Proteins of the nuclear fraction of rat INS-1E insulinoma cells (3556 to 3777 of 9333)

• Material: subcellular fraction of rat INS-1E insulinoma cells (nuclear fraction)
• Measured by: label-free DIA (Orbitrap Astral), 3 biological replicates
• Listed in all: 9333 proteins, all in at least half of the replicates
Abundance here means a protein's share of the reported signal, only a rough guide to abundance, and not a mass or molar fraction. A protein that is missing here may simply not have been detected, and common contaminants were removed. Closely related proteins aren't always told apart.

{"gene": "Lrp6", "protein_name": "Low-density lipoprotein receptor-related protein", "share (ppm)": 15, "detected_in": "3/3"}
{"gene": "Kalrn", "protein_name": "Kalirin", "share (ppm)": 15, "detected_in": "3/3"}
{"gene": "Uchl5", "protein_name": "Ubiquitin carboxyl-terminal hydrolase", "share (ppm)": 15, "detected_in": "3/3"}
{"gene": "Kif18b", "protein_name": "Kinesin-like protein KIF18B", "share (ppm)": 15, "detected_in": "3/3"}
{"gene": "Pdcd4", "protein_name": "Programmed cell death protein 4", "share (ppm)": 15, "detected_in": "3/3"}
{"gene": "Cdca7", "protein_name": "Cell division cycle associated 7", "share (ppm)": 15, "detected_in": "3/3"}
{"gene": "Rassf5", "protein_name": "Ras association domain-containing protein 5", "share (ppm)": 15, "detected_in": "3/3"}
{"gene": "Sybu", "protein_name": "Syntabulin", "share (ppm)": 15, "detected_in": "3/3"}
{"gene": "Dnajc17", "protein_name": "DnaJ homolog subfamily C member 17", "share (ppm)": 15, "detected_in": "3/3"}
{"gene": "Adam10", "protein_name": "Disintegrin and metalloproteinase domain-containing protein 10", "share (ppm)": 15, "detected_in": "3/3"}
{"gene": "Abtb3", "protein_name": "Ankyrin repeat- and BTB/POZ domain-containing protein 3", "share (ppm)": 15, "detected_in": "3/3"}
{"gene": "Serinc1", "protein_name": "Serine incorporator 1", "share (ppm)": 15, "detected_in": "3/3"}
{"gene": "Xylt2", "protein_name": "Xylosyltransferase 2", "share (ppm)": 15, "detected_in": "3/3"}
{"gene": "Poldip2", "protein_name": "DNA polymerase delta interacting protein 2", "share (ppm)": 14, "detected_in": "3/3"}
{"gene": "Man2b2", "protein_name": "Alpha-mannosidase", "share (ppm)": 14, "detected_in": "3/3"}
{"gene": "Edf1", "protein_name": "Endothelial differentiation-related factor 1", "share (ppm)": 14, "detected_in": "3/3"}
{"gene": "Abca1", "protein_name": "P-type phospholipid transporter", "share (ppm)": 14, "detected_in": "3/3"}
{"gene": "Atpaf2", "protein_name": "ATP synthase mitochondrial F1 complex assembly factor 2", "share (ppm)": 14, "detected_in": "3/3"}
{"gene": "Mib2", "protein_name": "E3 ubiquitin-protein ligase MIB2", "share (ppm)": 14, "detected_in": "3/3"}
{"gene": "Polr1c", "protein_name": "DNA-directed RNA polymerases I and III subunit RPAC1", "share (ppm)": 14, "detected_in": "3/3"}
{"gene": "Epb41l1", "protein_name": "Band 4.1-like protein 1", "share (ppm)": 14, "detected_in": "3/3"}
{"gene": "Slc30a1", "protein_name": "Proton-coupled zinc antiporter SLC30A1", "share (ppm)": 14, "detected_in": "3/3"}
{"gene": "Camsap2", "protein_name": "Calmodulin-regulated spectrin-associated protein 2", "share (ppm)": 14, "detected_in": "3/3"}
{"gene": "Pdxdc1", "protein_name": "Pyridoxal-dependent decarboxylase domain-containing protein 1", "share (ppm)": 14, "detected_in": "3/3"}
{"gene": "Dnaja4", "protein_name": "DnaJ (Hsp40) homolog, subfamily A, member 4", "share (ppm)": 14, "detected_in": "3/3"}
{"gene": "Ptpn13", "protein_name": "Tyrosine-protein phosphatase non-receptor type 13", "share (ppm)": 14, "detected_in": "3/3"}
{"gene": "Slc27a1", "protein_name": "long-chain-fatty-acid--CoA ligase", "share (ppm)": 14, "detected_in": "3/3"}
{"gene": "Xylt1", "protein_name": "Xylosyltransferase 1", "share (ppm)": 14, "detected_in": "3/3"}
{"gene": "Echdc1", "protein_name": "Ethylmalonyl-CoA decarboxylase", "share (ppm)": 14, "detected_in": "3/3"}
{"gene": "Usf1", "protein_name": "Upstream stimulatory factor 1", "share (ppm)": 14, "detected_in": "3/3"}
{"gene": "Tmtc3", "protein_name": "dolichyl-phosphate-mannose--protein mannosyltransferase", "share (ppm)": 14, "detected_in": "3/3"}
{"gene": "Oxnad1", "protein_name": "Oxidoreductase NAD-binding domain-containing protein 1", "share (ppm)": 14, "detected_in": "3/3"}
{"gene": "Septin5", "protein_name": "Septin-5", "share (ppm)": 14, "detected_in": "3/3"}
{"gene": "Rab27a", "protein_name": "Ras-related protein Rab-27A", "share (ppm)": 14, "detected_in": "3/3"}
{"gene": "Pwwp3a", "protein_name": "PWWP domain-containing DNA repair factor 3A", "share (ppm)": 14, "detected_in": "3/3"}
{"gene": "Cbx7", "protein_name": "Chromobox 7", "share (ppm)": 14, "detected_in": "3/3"}
{"gene": "Pomgnt1", "protein_name": "Protein O-linked-mannose beta-1,2-N-acetylglucosaminyltransferase 1", "share (ppm)": 14, "detected_in": "3/3"}
{"gene": "Usp51", "protein_name": "Ubiquitin carboxyl-terminal hydrolase", "share (ppm)": 14, "detected_in": "3/3"}
{"gene": "Akap11", "protein_name": "A-kinase anchoring protein 11", "share (ppm)": 14, "detected_in": "3/3"}
{"gene": "Myh14", "protein_name": "Myosin heavy chain 14", "share (ppm)": 14, "detected_in": "3/3"}
{"gene": "Focad", "protein_name": "Focadhesin", "share (ppm)": 14, "detected_in": "3/3"}
{"gene": "Ctdsp1", "protein_name": "protein-serine/threonine phosphatase", "share (ppm)": 14, "detected_in": "3/3"}
{"gene": "P2rx4", "protein_name": "P2X purinoceptor 4", "share (ppm)": 14, "detected_in": "3/3"}
{"gene": "Wwc1", "protein_name": "WW and C2 domain containing 1", "share (ppm)": 14, "detected_in": "3/3"}
{"gene": "Phf14", "protein_name": "PHD finger protein 14", "share (ppm)": 14, "detected_in": "3/3"}
{"gene": "Pnpt1", "protein_name": "polyribonucleotide nucleotidyltransferase", "share (ppm)": 14, "detected_in": "3/3"}
{"gene": "Rptor", "protein_name": "Regulatory associated protein of MTOR, complex 1", "share (ppm)": 14, "detected_in": "3/3"}
{"gene": "Cbx2", "protein_name": "Chromobox 2", "share (ppm)": 14, "detected_in": "3/3"}
{"gene": "Nle1", "protein_name": "Notchless protein homolog 1", "share (ppm)": 14, "detected_in": "3/3"}
{"gene": "Chd5", "protein_name": "Chromodomain-helicase-DNA-binding protein 5", "share (ppm)": 14, "detected_in": "3/3"}
{"gene": "Ugt1a6a", "protein_name": "UDP-glucuronosyltransferase", "share (ppm)": 14, "detected_in": "3/3"}
{"gene": "Zc3h15", "protein_name": "Zinc finger CCCH domain-containing protein 15", "share (ppm)": 14, "detected_in": "3/3"}
{"gene": "Zfp950l4", "protein_name": "Zinc finger protein 950 like 4", "share (ppm)": 14, "detected_in": "3/3"}
{"gene": "Zfp106", "protein_name": "Zinc finger protein 106", "share (ppm)": 14, "detected_in": "3/3"}
{"gene": "Rcbtb1", "protein_name": "RCC1 and BTB domain-containing protein 1", "share (ppm)": 14, "detected_in": "3/3"}
{"gene": "Xpo5", "protein_name": "Exportin-5", "share (ppm)": 14, "detected_in": "3/3"}
{"gene": "Slc30a5", "protein_name": "Zinc transporter", "share (ppm)": 14, "detected_in": "3/3"}
{"gene": "Snap47", "protein_name": "Synaptosomal-associated protein 47", "share (ppm)": 14, "detected_in": "3/3"}
{"gene": "Kif12", "protein_name": "Kinesin-like protein", "share (ppm)": 14, "detected_in": "3/3"}
{"gene": "Ndufb2", "protein_name": "NADH dehydrogenase [ubiquinone] 1 beta subcomplex subunit 2, mitochondrial", "share (ppm)": 14, "detected_in": "3/3"}
{"gene": "Emc4", "protein_name": "ER membrane protein complex subunit 4", "share (ppm)": 14, "detected_in": "3/3"}
{"gene": "Wdr43", "protein_name": "WD repeat domain 43", "share (ppm)": 14, "detected_in": "3/3"}
{"gene": "Cers5", "protein_name": "Ceramide synthase 5", "share (ppm)": 14, "detected_in": "3/3"}
{"gene": "Zhx2", "protein_name": "Zinc fingers and homeoboxes protein 2", "share (ppm)": 14, "detected_in": "3/3"}
{"gene": "Erbin", "protein_name": "Erbin", "share (ppm)": 14, "detected_in": "3/3"}
{"gene": "Polr2k", "protein_name": "RNA polymerase II, I and III subunit K", "share (ppm)": 14, "detected_in": "3/3"}
{"gene": "Fis1", "protein_name": "Mitochondrial fission 1 protein", "share (ppm)": 14, "detected_in": "3/3"}
{"gene": "Sdf4", "protein_name": "45 kDa calcium-binding protein", "share (ppm)": 14, "detected_in": "3/3"}
{"gene": "Cep68", "protein_name": "Centrosomal protein of 68 kDa", "share (ppm)": 14, "detected_in": "3/3"}
{"gene": "Mterf1", "protein_name": "Transcription termination factor 1, mitochondrial", "share (ppm)": 14, "detected_in": "3/3"}
{"gene": "Bin1", "protein_name": "Myc box-dependent-interacting protein 1", "share (ppm)": 14, "detected_in": "3/3"}
{"gene": "Trpm3", "protein_name": "Transient receptor potential cation channel subfamily M member 3", "share (ppm)": 14, "detected_in": "3/3"}
{"gene": "Plscr3", "protein_name": "Phospholipid scramblase 3", "share (ppm)": 14, "detected_in": "3/3"}
{"gene": "Abcb4", "protein_name": "Phosphatidylcholine translocator ABCB4", "share (ppm)": 14, "detected_in": "3/3"}
{"gene": "Tbc1d32", "protein_name": "Protein broad-minded", "share (ppm)": 14, "detected_in": "3/3"}
{"gene": "Mccc1", "protein_name": "Methylcrotonoyl-CoA carboxylase subunit alpha, mitochondrial", "share (ppm)": 14, "detected_in": "3/3"}
{"gene": "Fam91a1", "protein_name": "Fam91a1 protein", "share (ppm)": 14, "detected_in": "3/3"}
{"gene": "Tbk1", "protein_name": "Serine/threonine-protein kinase TBK1", "share (ppm)": 14, "detected_in": "3/3"}
{"gene": "Adam15", "protein_name": "Disintegrin and metalloproteinase domain-containing protein 15", "share (ppm)": 14, "detected_in": "3/3"}
{"gene": "Mpst", "protein_name": "3-mercaptopyruvate sulfurtransferase", "share (ppm)": 14, "detected_in": "3/3"}
{"gene": "Tcea1", "protein_name": "Transcription elongation factor A protein 1", "share (ppm)": 14, "detected_in": "3/3"}
{"gene": "Trnt1", "protein_name": "CCA tRNA nucleotidyltransferase 1, mitochondrial", "share (ppm)": 14, "detected_in": "3/3"}
{"gene": "Zwint", "protein_name": "Outer kinetochore KNL1 complex subunit ZWINT", "share (ppm)": 14, "detected_in": "3/3"}
{"gene": "Vil1", "protein_name": "Villin-1", "share (ppm)": 14, "detected_in": "3/3"}
{"gene": "Creg1", "protein_name": "Cellular repressor of E1A-stimulated genes 1", "share (ppm)": 14, "detected_in": "3/3"}
{"gene": "Ascc1", "protein_name": "Activating signal cointegrator 1 complex subunit 1", "share (ppm)": 14, "detected_in": "3/3"}
{"gene": "Crocc", "protein_name": "Ciliary rootlet coiled-coil, rootletin", "share (ppm)": 14, "detected_in": "3/3"}
{"gene": "Lgi2", "protein_name": "Leucine-rich repeat LGI family, member 2", "share (ppm)": 14, "detected_in": "3/3"}
{"gene": "Tmem131", "protein_name": "Transmembrane protein 131", "share (ppm)": 14, "detected_in": "3/3"}
{"gene": "Praf2", "protein_name": "PRA1 family protein", "share (ppm)": 14, "detected_in": "3/3"}
{"gene": "Ptprj", "protein_name": "protein-tyrosine-phosphatase", "share (ppm)": 14, "detected_in": "3/3"}
{"gene": "Anapc1", "protein_name": "Anaphase promoting complex subunit 1", "share (ppm)": 14, "detected_in": "3/3"}
{"gene": "Ckap2", "protein_name": "Cytoskeleton associated protein 2", "share (ppm)": 14, "detected_in": "3/3"}
{"gene": "Plekhg5", "protein_name": "Pleckstrin homology domain-containing family G member 5", "share (ppm)": 14, "detected_in": "3/3"}
{"gene": "Srp19", "protein_name": "Signal recognition particle 19 kDa protein", "share (ppm)": 14, "detected_in": "3/3"}
{"gene": "Szt2", "protein_name": "SZT2 subunit of KICSTOR complex", "share (ppm)": 14, "detected_in": "3/3"}
{"gene": "Iglon5", "protein_name": "IgLON family member 5", "share (ppm)": 14, "detected_in": "3/3"}
{"gene": "Ripor2", "protein_name": "Rho family-interacting cell polarization regulator 2", "share (ppm)": 14, "detected_in": "3/3"}
{"gene": "Sema4b", "protein_name": "Semaphorin 4B", "share (ppm)": 14, "detected_in": "3/3"}
{"gene": "Gas6", "protein_name": "Growth arrest-specific protein 6", "share (ppm)": 14, "detected_in": "3/3"}
{"gene": "Psmb2", "protein_name": "Proteasome subunit beta type-2", "share (ppm)": 14, "detected_in": "3/3"}
{"gene": "Trim39", "protein_name": "E3 ubiquitin-protein ligase TRIM39", "share (ppm)": 14, "detected_in": "3/3"}
{"gene": "Ntn4", "protein_name": "Netrin-4", "share (ppm)": 14, "detected_in": "2/3"}
{"gene": "Cxadr", "protein_name": "Coxsackievirus and adenovirus receptor homolog", "share (ppm)": 14, "detected_in": "3/3"}
{"gene": "Med12", "protein_name": "Mediator complex subunit 12", "share (ppm)": 14, "detected_in": "3/3"}
{"gene": "Ap3s1", "protein_name": "Adaptor related protein complex 3 subunit sigma 1", "share (ppm)": 14, "detected_in": "3/3"}
{"gene": "Mov10", "protein_name": "RNA helicase", "share (ppm)": 13, "detected_in": "3/3"}
{"gene": "Dtnb", "protein_name": "Dystrobrevin", "share (ppm)": 13, "detected_in": "3/3"}
{"gene": "Fn3krp", "protein_name": "protein-ribulosamine 3-kinase", "share (ppm)": 13, "detected_in": "3/3"}
{"gene": "Pdhx", "protein_name": "Dihydrolipoamide acetyltransferase component of pyruvate dehydrogenase complex", "share (ppm)": 13, "detected_in": "3/3"}
{"gene": "Btbd1", "protein_name": "BTB (POZ) domain containing 1", "share (ppm)": 13, "detected_in": "3/3"}
{"gene": "Strn", "protein_name": "Striatin", "share (ppm)": 13, "detected_in": "3/3"}
{"gene": "Slc31a1", "protein_name": "High affinity copper uptake protein 1", "share (ppm)": 13, "detected_in": "3/3"}
{"gene": "Dnaaf10", "protein_name": "Dynein axonemal assembly factor 10", "share (ppm)": 13, "detected_in": "3/3"}
{"gene": "Lrba", "protein_name": "Lipopolysaccharide-responsive and beige-like anchor protein", "share (ppm)": 13, "detected_in": "3/3"}
{"gene": "Snap91", "protein_name": "Synaptosome associated protein 91", "share (ppm)": 13, "detected_in": "3/3"}
{"gene": "Ocln", "protein_name": "Occludin", "share (ppm)": 13, "detected_in": "3/3"}
{"gene": "Chp1", "protein_name": "Calcineurin B homologous protein 1", "share (ppm)": 13, "detected_in": "3/3"}
{"gene": "Ngly1", "protein_name": "Peptide-N(4)-(N-acetyl-beta-glucosaminyl)asparagine amidase", "share (ppm)": 13, "detected_in": "3/3"}
{"gene": "Efnb1", "protein_name": "Ephrin-B1", "share (ppm)": 13, "detected_in": "3/3"}
{"gene": "Pkdcc", "protein_name": "Extracellular tyrosine-protein kinase PKDCC", "share (ppm)": 13, "detected_in": "3/3"}
{"gene": "Acaa1a", "protein_name": "3-ketoacyl-CoA thiolase A, peroxisomal", "share (ppm)": 13, "detected_in": "3/3"}
{"gene": "Lpcat1", "protein_name": "Lysophosphatidylcholine acyltransferase 1", "share (ppm)": 13, "detected_in": "3/3"}
{"gene": "Usp19", "protein_name": "ubiquitinyl hydrolase 1", "share (ppm)": 13, "detected_in": "3/3"}
{"gene": "Ddx10", "protein_name": "ATP-dependent RNA helicase", "share (ppm)": 13, "detected_in": "3/3"}
{"gene": "Erc2", "protein_name": "ELKS/RAB6-interacting/CAST family member 2", "share (ppm)": 13, "detected_in": "3/3"}
{"gene": "Mrpl17", "protein_name": "Large ribosomal subunit protein bL17m", "share (ppm)": 13, "detected_in": "3/3"}
{"gene": "Kdm5c", "protein_name": "[histone H3]-trimethyl-L-lysine(4) demethylase", "share (ppm)": 13, "detected_in": "3/3"}
{"gene": "Ankrd13a", "protein_name": "Ankyrin repeat domain 13a", "share (ppm)": 13, "detected_in": "3/3"}
{"gene": "Pcnx3", "protein_name": "Pecanex-like protein", "share (ppm)": 13, "detected_in": "3/3"}
{"gene": "Rxrb", "protein_name": "Retinoid X receptor beta", "share (ppm)": 13, "detected_in": "3/3"}
{"gene": "Tctn3", "protein_name": "Tectonic family member 3", "share (ppm)": 13, "detected_in": "3/3"}
{"gene": "Rhbdf2", "protein_name": "Inactive rhomboid protein", "share (ppm)": 13, "detected_in": "3/3"}
{"gene": "Tomm40l", "protein_name": "Mitochondrial import receptor subunit TOM40B", "share (ppm)": 13, "detected_in": "3/3"}
{"gene": "Zfp287", "protein_name": "Zinc finger protein 287", "share (ppm)": 13, "detected_in": "3/3"}
{"gene": "Ptp4a1", "protein_name": "Protein tyrosine phosphatase type IVA 1", "share (ppm)": 13, "detected_in": "3/3"}
{"gene": "Actr3b", "protein_name": "Actin related protein 3B", "share (ppm)": 13, "detected_in": "3/3"}
{"gene": "Irf2bpl", "protein_name": "Probable E3 ubiquitin-protein ligase IRF2BPL", "share (ppm)": 13, "detected_in": "3/3"}
{"gene": "Klhl22", "protein_name": "Kelch-like protein 22", "share (ppm)": 13, "detected_in": "3/3"}
{"gene": "Recql", "protein_name": "ATP-dependent DNA helicase", "share (ppm)": 13, "detected_in": "3/3"}
{"gene": "Ssbp1", "protein_name": "Single-stranded DNA-binding protein, mitochondrial", "share (ppm)": 13, "detected_in": "3/3"}
{"gene": "Ppp2r5b", "protein_name": "Serine/threonine-protein phosphatase 2A 56 kDa regulatory subunit beta isoform", "share (ppm)": 13, "detected_in": "3/3"}
{"gene": "Ssx2ip", "protein_name": "Afadin- and alpha-actinin-binding protein", "share (ppm)": 13, "detected_in": "3/3"}
{"gene": "Rsrp1", "protein_name": "Arginine/serine-rich protein 1", "share (ppm)": 13, "detected_in": "3/3"}
{"gene": "Parvb", "protein_name": "Parvin, beta", "share (ppm)": 13, "detected_in": "3/3"}
{"gene": "Bend3", "protein_name": "BEN domain containing 3", "share (ppm)": 13, "detected_in": "3/3"}
{"gene": "Wdr26", "protein_name": "WD repeat-containing protein 26", "share (ppm)": 13, "detected_in": "3/3"}
{"gene": "Prrc1", "protein_name": "Protein PRRC1", "share (ppm)": 13, "detected_in": "3/3"}
{"gene": "Retsat", "protein_name": "All-trans-retinol 13,14-reductase", "share (ppm)": 13, "detected_in": "3/3"}
{"gene": "Slitrk6", "protein_name": "SLIT and NTRK-like family, member 6", "share (ppm)": 13, "detected_in": "3/3"}
{"gene": "Ubqln2", "protein_name": "Ubiquilin 2", "share (ppm)": 13, "detected_in": "3/3"}
{"gene": "Pak4", "protein_name": "non-specific serine/threonine protein kinase", "share (ppm)": 13, "detected_in": "3/3"}
{"gene": "Cachd1", "protein_name": "VWFA and cache domain-containing protein 1", "share (ppm)": 13, "detected_in": "3/3"}
{"gene": "C12h12orf43", "protein_name": "Protein CUSTOS", "share (ppm)": 13, "detected_in": "3/3"}
{"gene": "Kcnb2", "protein_name": "Potassium voltage-gated channel subfamily B member 2", "share (ppm)": 13, "detected_in": "3/3"}
{"gene": "Rad23b", "protein_name": "UV excision repair protein RAD23 homolog B", "share (ppm)": 13, "detected_in": "3/3"}
{"gene": "Ak1", "protein_name": "Uncharacterized protein", "share (ppm)": 13, "detected_in": "3/3"}
{"gene": "Glul", "protein_name": "Glutamine synthetase", "share (ppm)": 13, "detected_in": "3/3"}
{"gene": "Mgat1", "protein_name": "Alpha-1,3-mannosyl-glycoprotein 2-beta-N-acetylglucosaminyltransferase", "share (ppm)": 13, "detected_in": "3/3"}
{"gene": "Top3b", "protein_name": "DNA topoisomerase", "share (ppm)": 13, "detected_in": "3/3"}
{"gene": "Hexim2", "protein_name": "HEXIM P-TEFb complex subunit 2", "share (ppm)": 13, "detected_in": "3/3"}
{"gene": "Erich1", "protein_name": "Glutamate-rich 1", "share (ppm)": 13, "detected_in": "3/3"}
{"gene": "Fbxl4", "protein_name": "F-box/LRR-repeat protein 4", "share (ppm)": 13, "detected_in": "3/3"}
{"gene": "Ctc1", "protein_name": "CST complex subunit CTC1", "share (ppm)": 13, "detected_in": "3/3"}
{"gene": "Zfp869", "protein_name": "Zinc finger protein 869", "share (ppm)": 13, "detected_in": "3/3"}
{"gene": "Rab11fip5", "protein_name": "Rab11 family-interacting protein 5", "share (ppm)": 13, "detected_in": "3/3"}
{"gene": "Vps18", "protein_name": "Vacuolar protein sorting-associated protein 18 homolog", "share (ppm)": 13, "detected_in": "3/3"}
{"gene": "Ryr2", "protein_name": "Ryanodine receptor 2", "share (ppm)": 13, "detected_in": "3/3"}
{"gene": "Vkorc1l1", "protein_name": "vitamin-K-epoxide reductase (warfarin-sensitive)", "share (ppm)": 13, "detected_in": "3/3"}
{"gene": "Ino80", "protein_name": "Chromatin-remodeling ATPase INO80", "share (ppm)": 13, "detected_in": "3/3"}
{"gene": "Ctif", "protein_name": "Cap binding complex dependent translation initiation factor", "share (ppm)": 13, "detected_in": "3/3"}
{"gene": "Fam114a2", "protein_name": "Family with sequence similarity 114, member A2", "share (ppm)": 13, "detected_in": "3/3"}
{"gene": "Trak1", "protein_name": "Trafficking kinesin protein 1", "share (ppm)": 13, "detected_in": "3/3"}
{"gene": "Ppp6r2", "protein_name": "Protein phosphatase 6, regulatory subunit 2", "share (ppm)": 13, "detected_in": "3/3"}
{"gene": "Klhl26", "protein_name": "Kelch-like family member 26", "share (ppm)": 13, "detected_in": "3/3"}
{"gene": "Tagln2", "protein_name": "Transgelin-2", "share (ppm)": 13, "detected_in": "3/3"}
{"gene": "Mfsd6", "protein_name": "Major facilitator superfamily domain-containing protein 6", "share (ppm)": 13, "detected_in": "3/3"}
{"gene": "Ikzf5", "protein_name": "Zinc finger protein Pegasus", "share (ppm)": 13, "detected_in": "3/3"}
{"gene": "Cntnap4", "protein_name": "Contactin associated protein family member 4", "share (ppm)": 13, "detected_in": "3/3"}
{"gene": "Utp15", "protein_name": "U3 small nucleolar RNA-associated protein 15 homolog", "share (ppm)": 13, "detected_in": "3/3"}
{"gene": "Mest", "protein_name": "Mesoderm-specific transcript homolog protein", "share (ppm)": 13, "detected_in": "3/3"}
{"gene": "Galnt1", "protein_name": "Polypeptide N-acetylgalactosaminyltransferase 1", "share (ppm)": 13, "detected_in": "3/3"}
{"gene": "Bri3bp", "protein_name": "Bri3 binding protein", "share (ppm)": 13, "detected_in": "3/3"}
{"gene": "Nisch", "protein_name": "Nischarin", "share (ppm)": 13, "detected_in": "3/3"}
{"gene": "Cir1", "protein_name": "Corepressor interacting with RBPJ 1", "share (ppm)": 13, "detected_in": "3/3"}
{"gene": "Kctd12", "protein_name": "Potassium channel tetramerization domain containing 12", "share (ppm)": 13, "detected_in": "3/3"}
{"gene": "Cplx2", "protein_name": "Complexin-2", "share (ppm)": 13, "detected_in": "3/3"}
{"gene": "Celf5", "protein_name": "CUGBP, Elav-like family member 5", "share (ppm)": 13, "detected_in": "3/3"}
{"gene": "Fbxo16", "protein_name": "F-box protein 16", "share (ppm)": 13, "detected_in": "3/3"}
{"gene": "Tmem165", "protein_name": "Putative divalent cation/proton antiporter TMEM165", "share (ppm)": 13, "detected_in": "3/3"}
{"gene": "Tfdp1", "protein_name": "Transcription factor", "share (ppm)": 13, "detected_in": "3/3"}
{"gene": "Cdk10", "protein_name": "Cyclin-dependent kinase 10", "share (ppm)": 13, "detected_in": "3/3"}
{"gene": "Gpr39", "protein_name": "G protein-coupled receptor 39", "share (ppm)": 13, "detected_in": "3/3"}
{"gene": "Gpr89b", "protein_name": "G protein-coupled receptor 89B", "share (ppm)": 13, "detected_in": "3/3"}
{"gene": "Eprs1", "protein_name": "Bifunctional glutamate/proline--tRNA ligase", "share (ppm)": 13, "detected_in": "3/3"}
{"gene": "Med25", "protein_name": "Mediator of RNA polymerase II transcription subunit 25", "share (ppm)": 13, "detected_in": "3/3"}
{"gene": "Rere", "protein_name": "Arginine-glutamic acid dipeptide repeats protein", "share (ppm)": 13, "detected_in": "3/3"}
{"gene": "Gtf2f2", "protein_name": "General transcription factor IIF subunit 2", "share (ppm)": 13, "detected_in": "3/3"}
{"gene": "LOC102551819", "protein_name": "U3 small nucleolar RNA-associated protein 14 homolog B-like", "share (ppm)": 13, "detected_in": "3/3"}
{"gene": "Srek1ip1", "protein_name": "SREK1-interacting protein 1", "share (ppm)": 13, "detected_in": "3/3"}
{"gene": "Cdca5", "protein_name": "Cell division cycle associated 5", "share (ppm)": 13, "detected_in": "3/3"}
{"gene": "Gtf2h4", "protein_name": "General transcription factor IIH subunit 4", "share (ppm)": 13, "detected_in": "3/3"}
{"gene": "Mrps16", "protein_name": "Small ribosomal subunit protein bS16m", "share (ppm)": 13, "detected_in": "3/3"}
{"gene": "Nrcam", "protein_name": "Neuronal cell adhesion molecule", "share (ppm)": 13, "detected_in": "3/3"}
{"gene": "Rrp15", "protein_name": "RRP15-like protein", "share (ppm)": 13, "detected_in": "3/3"}
{"gene": "Abi1", "protein_name": "Abl interactor 1", "share (ppm)": 13, "detected_in": "3/3"}
{"gene": "Riok2", "protein_name": "Serine/threonine-protein kinase RIO2", "share (ppm)": 13, "detected_in": "3/3"}
{"gene": "Aldoc", "protein_name": "Fructose-bisphosphate aldolase C", "share (ppm)": 13, "detected_in": "3/3"}
{"gene": "Trim41", "protein_name": "Tripartite motif-containing 41", "share (ppm)": 13, "detected_in": "3/3"}
{"gene": "Zbtb43", "protein_name": "Zinc finger and BTB domain containing 43", "share (ppm)": 13, "detected_in": "3/3"}
{"gene": "Ttll1", "protein_name": "Polyglutamylase complex subunit TTLL1", "share (ppm)": 13, "detected_in": "3/3"}
{"gene": "Timmdc1", "protein_name": "Complex I assembly factor TIMMDC1, mitochondrial", "share (ppm)": 13, "detected_in": "3/3"}
{"gene": "B3galt6", "protein_name": "Hexosyltransferase", "share (ppm)": 13, "detected_in": "3/3"}
{"gene": "Casp8ap2", "protein_name": "CASP8-associated protein 2", "share (ppm)": 13, "detected_in": "3/3"}
{"gene": "Sars1", "protein_name": "Serine--tRNA ligase, cytoplasmic", "share (ppm)": 13, "detected_in": "3/3"}
{"gene": "Galr1", "protein_name": "Galanin receptor type 1", "share (ppm)": 13, "detected_in": "3/3"}
{"gene": "Gramd1a", "protein_name": "Protein Aster-A", "share (ppm)": 13, "detected_in": "3/3"}
{"gene": "Lars1", "protein_name": "Leucine--tRNA ligase, cytoplasmic", "share (ppm)": 13, "detected_in": "3/3"}
{"gene": "Syne3", "protein_name": "Spectrin repeat containing, nuclear envelope family member 3", "share (ppm)": 13, "detected_in": "3/3"}
{"gene": "Abraxas2", "protein_name": "Abraxas 2, BRISC complex subunit", "share (ppm)": 13, "detected_in": "3/3"}
{"gene": "Wdr37", "protein_name": "WD repeat-containing protein 37", "share (ppm)": 13, "detected_in": "3/3"}
{"gene": "Slc39a6", "protein_name": "Zinc transporter ZIP6", "share (ppm)": 13, "detected_in": "3/3"}